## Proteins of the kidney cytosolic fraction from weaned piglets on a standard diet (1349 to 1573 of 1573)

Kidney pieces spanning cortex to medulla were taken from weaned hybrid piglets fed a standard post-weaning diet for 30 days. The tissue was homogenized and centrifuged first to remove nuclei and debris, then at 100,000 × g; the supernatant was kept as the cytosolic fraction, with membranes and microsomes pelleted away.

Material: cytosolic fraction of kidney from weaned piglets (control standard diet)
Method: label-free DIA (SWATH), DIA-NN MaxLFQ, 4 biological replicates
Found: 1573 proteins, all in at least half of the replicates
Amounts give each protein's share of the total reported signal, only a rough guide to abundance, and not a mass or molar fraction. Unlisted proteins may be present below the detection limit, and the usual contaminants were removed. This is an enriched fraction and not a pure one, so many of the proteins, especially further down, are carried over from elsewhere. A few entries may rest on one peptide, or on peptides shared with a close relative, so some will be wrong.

1349. MECR | 89 ppm
1350. TMSB10 | 88 ppm
1351. RAB11FIP5 | 88 ppm
1352. ACTR2 | 88 ppm
1353. GMPS | 88 ppm
1354. AP2A2 | 88 ppm
1355. RNMT | 88 ppm
1356. GORASP2 | 88 ppm
1357. KYNU | 88 ppm
1358. DUSP3 | 87 ppm
1359. FBLIM1 | 87 ppm
1360. FKBP3 | 87 ppm
1361. UBA3 | 87 ppm, detected in 3 of 4
1362. WASH complex subunit 2A (LOC100522401) | 87 ppm
1363. GPX4 | 86 ppm
1364. MYCBP | 86 ppm
1365. CCDC93 | 86 ppm
1366. NAMPT | 86 ppm
1367. OAT | 85 ppm
1368. NSF | 85 ppm
1369. CALU | 85 ppm
1370. PARPBP | 85 ppm
1371. FAM98B | 83 ppm
1372. TERB1 | 82 ppm
1373. CSRP2 | 82 ppm
1374. PPP5C | 82 ppm
1375. HDAC10 | 82 ppm
1376. SNRPD3 | 81 ppm
1377. SNX6 | 80 ppm
1378. CLMN | 80 ppm
1379. ME1 | 80 ppm
1380. VPS4B | 79 ppm
1381. CAPRIN1 | 79 ppm
1382. RAPGEF6 | 78 ppm, detected in 3 of 4
1383. SNX8 | 77 ppm
1384. FN1 | 77 ppm
1385. USP9X | 77 ppm
1386. NFU1 | 77 ppm
1387. TBCB | 77 ppm
1388. RPL35 | 77 ppm
1389. ZNF428 | 76 ppm
1390. PSMD9 | 76 ppm
1391. URB1 | 75 ppm
1392. IDH3G | 75 ppm
1393. RPL23 | 75 ppm
1394. PDLIM2 | 75 ppm
1395. TRIAP1 | 75 ppm
1396. RNF114 | 75 ppm
1397. PIP4K2C | 74 ppm
1398. TAX1BP3 | 73 ppm, detected in 3 of 4
1399. EPHX1 | 73 ppm
1400. DYNC1I2 | 72 ppm
1401. VPS26B | 72 ppm
1402. SF3B4 | 72 ppm
1403. ATP6V1D | 72 ppm
1404. SYAP1 | 72 ppm
1405. MAN2C1 | 71 ppm
1406. MAP2K6 | 71 ppm
1407. UBE2R2 | 71 ppm
1408. ACBD3 | 71 ppm
1409. RPL13A | 70 ppm
1410. HIBCH | 70 ppm
1411. DMD | 70 ppm, detected in 3 of 4
1412. PAPLN | 70 ppm
1413. SCRN3 | 70 ppm
1414. DYNC1LI2 | 70 ppm
1415. CRYZL1 | 70 ppm
1416. NUDT3 | 69 ppm
1417. RIDA | 69 ppm
1418. GCKR | 69 ppm
1419. ANP32B | 69 ppm
1420. PAICS | 68 ppm, detected in 3 of 4
1421. OSTF1 | 68 ppm, detected in 2 of 4
1422. VPS13C | 67 ppm, detected in 2 of 4
1423. AP1S1 | 67 ppm
1424. OSBPL1A | 66 ppm, detected in 3 of 4
1425. LSM6 | 66 ppm
1426. GRN | 65 ppm
1427. ApoN | 65 ppm
1428. SSB | 65 ppm
1429. PA2G4 | 65 ppm
1430. RPL12 | 65 ppm
1431. CTNNA1 | 65 ppm, detected in 3 of 4
1432. OACYL | 64 ppm, detected in 2 of 4
1433. CBX5 | 64 ppm
1434. IDE | 64 ppm
1435. KPNA3 | 63 ppm
1436. INPP1 | 62 ppm
1437. OSBP | 62 ppm
1438. GNB1 | 62 ppm
1439. CRABP1 | 62 ppm
1440. EFEMP1 | 61 ppm
1441. NDUFV2 | 61 ppm, detected in 3 of 4
1442. GGA1 | 60 ppm
1443. TBC1D24 | 60 ppm
1444. EIF3I | 60 ppm
1445. SF3A1 | 60 ppm
1446. SEC16A | 59 ppm
1447. UPRT | 59 ppm, detected in 3 of 4
1448. CTNNB1 | 59 ppm
1449. SPP2 | 59 ppm, detected in 3 of 4
1450. DAZAP1 | 59 ppm
1451. MARCKS | 58 ppm
1452. NUMA1 | 58 ppm
1453. VPS26C | 58 ppm
1454. HTATSF1 | 58 ppm
1455. PICALM | 58 ppm
1456. QKI | 57 ppm
1457. PPP2R5E | 56 ppm, detected in 3 of 4
1458. EIF3F | 56 ppm
1459. TIAL1 | 56 ppm, detected in 3 of 4
1460. ATG3 | 56 ppm
1461. SPART | 55 ppm
1462. EPB41L1 | 55 ppm
1463. TXN2 | 55 ppm
1464. NUDT2 | 54 ppm
1465. PITPNM3 | 54 ppm
1466. KPNA4 | 54 ppm
1467. MACF1 | 54 ppm, detected in 3 of 4
1468. TLN2 | 54 ppm
1469. RPL4 | 53 ppm, detected in 2 of 4
1470. ACTL6A | 53 ppm
1471. SRP72 | 53 ppm, detected in 3 of 4
1472. S100A4 | 53 ppm
1473. UCHL3 | 53 ppm
1474. DIAPH1 | 53 ppm
1475. LAMTOR1 | 52 ppm
1476. USP15 | 52 ppm
1477. ISG15 | 51 ppm
1478. CPNE3 | 51 ppm, detected in 2 of 4
1479. NHLRC3 | 51 ppm, detected in 3 of 4
1480. Complement C1q and tumor necrosis factor-related protein 9A (LOC110258312) | 51 ppm
1481. AASS | 51 ppm, detected in 3 of 4
1482. DNM2 | 51 ppm
1483. RPS16 | 50 ppm
1484. EIF2B4 | 50 ppm
1485. UPF1 | 49 ppm
1486. AMDHD2 | 49 ppm
1487. ACSF3 | 49 ppm, detected in 3 of 4
1488. PYCR3 | 49 ppm, detected in 2 of 4
1489. FLII | 48 ppm, detected in 3 of 4
1490. GAMT | 47 ppm, detected in 2 of 4
1491. AOX1 | 47 ppm
1492. LIN7C | 47 ppm, detected in 2 of 4
1493. PPP2R5D | 47 ppm
1494. SRSF7 | 46 ppm
1495. JCHAIN | 46 ppm
1496. AIF1L | 46 ppm
1497. CTBP1 | 46 ppm
1498. HDGFL2 | 46 ppm
1499. RPIA | 45 ppm
1500. ACBD5 | 44 ppm
1501. TOLLIP | 44 ppm
1502. CNBP | 43 ppm
1503. MORC2 | 43 ppm, detected in 3 of 4
1504. RPL7 | 42 ppm, detected in 3 of 4
1505. CTPS2 | 42 ppm
1506. FLNC | 42 ppm
1507. ROCK2 | 42 ppm
1508. FBLN5 | 42 ppm
1509. RBBP4 | 42 ppm
1510. PRUNE1 | 41 ppm
1511. ARL1 | 41 ppm, detected in 2 of 4
1512. RPL17 | 41 ppm
1513. IPO7 | 40 ppm
1514. LAGE3 | 40 ppm
1515. EIF3G | 40 ppm
1516. WDR77 | 40 ppm, detected in 3 of 4
1517. RPS2 | 39 ppm, detected in 3 of 4
1518. DNAJA2 | 39 ppm
1519. AHCYL1 | 39 ppm, detected in 2 of 4
1520. SRRT | 39 ppm, detected in 3 of 4
1521. TES | 39 ppm
1522. SART3 | 38 ppm
1523. RPL22 | 38 ppm, detected in 3 of 4
1524. CUL4A | 38 ppm
1525. PDXP | 37 ppm
1526. DPYSL3 | 36 ppm
1527. SPAG9 | 36 ppm
1528. GLS | 34 ppm, detected in 2 of 4
1529. SERPINA3-2 | 34 ppm, detected in 2 of 4
1530. LIMCH1 | 34 ppm, detected in 3 of 4
1531. RPL3 | 33 ppm, detected in 3 of 4
1532. BRCC3 | 33 ppm, detected in 2 of 4
1533. RBBP9 | 33 ppm
1534. ARHGEF16 | 33 ppm, detected in 2 of 4
1535. UBAP2L | 33 ppm, detected in 3 of 4
1536. MT3 | 32 ppm
1537. MAVS | 31 ppm
1538. TPRKB | 31 ppm, detected in 2 of 4
1539. GNAI2 | 31 ppm
1540. DLG1 | 31 ppm
1541. TSC22D1 | 30 ppm
1542. PPME1 | 30 ppm
1543. SEC23IP | 30 ppm, detected in 3 of 4
1544. RPL5 | 29 ppm
1545. SYNGR1 | 29 ppm, detected in 2 of 4
1546. GMPPA | 29 ppm
1547. LAD1 | 28 ppm
1548. GIMAP4 | 26 ppm, detected in 3 of 4
1549. UBR4 | 26 ppm, detected in 3 of 4
1550. ETHE1 | 26 ppm, detected in 3 of 4
1551. HMGN1 | 25 ppm
1552. HP1BP3 | 25 ppm
1553. EIF4E | 24 ppm, detected in 2 of 4
1554. GUK1 | 24 ppm, detected in 2 of 4
1555. OAS1 | 22 ppm, detected in 3 of 4
1556. HK1 | 22 ppm, detected in 2 of 4
1557. FERMT3 | 21 ppm, detected in 2 of 4
1558. PSMB9 | 20 ppm, detected in 2 of 4
1559. STAT3 | 19 ppm, detected in 2 of 4
1560. MPI | 18 ppm, detected in 2 of 4
1561. ABLIM1 | 17 ppm, detected in 3 of 4
1562. Guanylate-binding protein 7 (LOC100155195) | 15 ppm, detected in 3 of 4
1563. UBE2V1 | 14 ppm, detected in 2 of 4
1564. SMARCC2 | 13 ppm, detected in 2 of 4
1565. LRATD2 | 13 ppm, detected in 2 of 4
1566. LMNA | 12 ppm, detected in 2 of 4
1567. CMPK2 | 12 ppm, detected in 2 of 4
1568. EPB41L2 | 11 ppm, detected in 2 of 4
1569. CRP | 11 ppm, detected in 2 of 4
1570. Serpin A3-8 (LOC100153899) | 11 ppm, detected in 2 of 4
1571. NOLC1 | 9.1 ppm, detected in 2 of 4
1572. ANPEP | 8.6 ppm, detected in 2 of 4
1573. RRAS2 | 5.4 ppm, detected in 2 of 4